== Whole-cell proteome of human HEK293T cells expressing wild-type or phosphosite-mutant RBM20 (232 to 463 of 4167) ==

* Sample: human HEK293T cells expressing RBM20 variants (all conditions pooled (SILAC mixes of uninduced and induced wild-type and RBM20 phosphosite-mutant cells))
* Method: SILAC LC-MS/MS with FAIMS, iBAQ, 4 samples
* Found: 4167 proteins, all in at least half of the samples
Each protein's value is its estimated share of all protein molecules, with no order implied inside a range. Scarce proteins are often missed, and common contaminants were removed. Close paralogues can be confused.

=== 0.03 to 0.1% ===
* ACAT2
* ACOT7
* ACP1
* ACTR2
* AHCY
* AK2
* AKR1B1
* ALDH7A1
* ANP32E
* ANXA2/ANXA2P2
* ANXA5
* APEX1
* ASNS
* ATIC
* ATP5ME
* ATP5PF
* ATP5PO
* BANF1
* BLVRB
* BTF3
* BUB3
* CALU
* CAP1
* CAPNS1
* CAPZA1
* CBR1
* CCT4
* CDK1
* CDKN2A
* CLIC1
* CLTC
* CORO1C
* COX4I1
* COX5A
* CSNK2A1/CSNK2A3
* CSNK2B
* CYB5B
* CYB5R3
* DARS1
* DAZAP1
* DDX17
* DDX21
* DDX3X
* DHX9
* DUT
* DYNLL1
* EBP
* EIF1
* EIF1AX/EIF1AY
* EIF3F
* EIF3L
* EIF3M
* EIF4A3
* EIF4H
* EIF6
* ELOB
* ELOC
* ERH
* ESD
* ETFA
* ETFB
* EZR
* FABP5
* FASN
* FBL
* FKBP3
* FKBP4
* FLNA
* G3BP1
* GANAB
* GART
* GDI2
* GLRX3
* GSR
* GSTO1
* HADHA
* HDGF
* HMGB2
* HMGB3
* HNRNPDL
* HNRNPF
* HNRNPH3
* HNRNPR
* HSP90AB2P
* HSPA4
* IGF2BP1
* ILF2
* ILF3
* IMPDH2
* IPO5
* KARS1
* KHDRBS1
* KHSRP
* KRT8
* LCP1
* LLPH
* LMNB1
* LSM2
* LSM3
* LTA4H
* MACROH2A1
* MAPRE1
* MATR3
* MCTS1/MCTS2
* MDH1
* MT-CO2
* MTHFD1
* MYH9
* MYL12A/MYL12B/MYL9
* NDUFA5
* NOP10
* NUDC
* NUDT21
* NUTF2
* P4HB
* PAFAH1B2
* PCMT1
* PFDN2
* PFDN4
* PFDN5
* PFDN6
* PGD
* PIN1
* PNP
* PPP1CA
* PPP2CA
* PPP2R1A
* PRKCSH
* PRMT1
* PRPF19
* PSMA1
* PSMA2
* PSMA3
* PSMA4
* PSMA6
* PSMA7
* PSMB1
* PSMB2
* PSMB3
* PSMB6
* PSMC3
* PSMC5
* PSMD11
* PSME1
* PSME3
* PTMS
* RAB7A
* RANGAP1
* RAP1B/RAP1BL
* RBM39
* RBM8A
* RBMX/RBMXL1
* RCC1
* RCN1
* RDH14
* RHOA
* RPA3
* RPL13A
* RPL18A
* RPL19
* RPL21
* RPL34
* RPL35A
* RPL37A
* RPL8
* RPS17
* RPS27
* RSL1D1
* RTRAF
* RUVBL1
* RUVBL2
* SAE1
* SARNP
* SERPINH1
* SFPQ
* SFXN1
* SGTA
* SHMT2
* SKIC8
* SKP1
* SLC25A3
* SLC25A5
* SND1
* SNRPA1
* SNRPD1
* SNRPD2
* SNRPD3
* SNRPE
* SNRPF
* SNRPG/SNRPGP15
* SNRPN/SNRPB
* SNU13
* SOD2
* SRSF1
* SRSF2
* SRSF6
* SRSF7
* SRSF9
* SSB
* SSRP1
* STIP1
* STRAP
* SYAP1
* SYNCRIP
* TALDO1
* TARDBP
* TARS1
* TIMM50
* TIMM8A
* TOMM22
* TOMM40
* TPD52L2
* TRAP1
* TRMT112
* TUBA1A/TUBA3D/TUBA3C/…
* TUBB8
* TUFM
* TXNDC17
* TXNDC5
* U2AF2
* UBA2
* UBE2D1/UBE2D4
* UBE2D2/UBE2D3
* UBE2L3/UBE2L5
* UBE2N/UBE2NL
* UFM1
* VBP1
* VCP
* XRCC5
* YARS1
* YBX1
* YWHAQ